6-O-Methylguanine

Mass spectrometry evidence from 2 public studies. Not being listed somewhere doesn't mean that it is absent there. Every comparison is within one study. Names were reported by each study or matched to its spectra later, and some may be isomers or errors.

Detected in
• fruit (Eriobotrya japonica): 1 study
• bone marrow-derived macrophages (Mus musculus): 1 study

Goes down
• white-fleshed vs orange-fleshed cultivars — fruit flesh of loquat cultivars — 1.7× (n=7)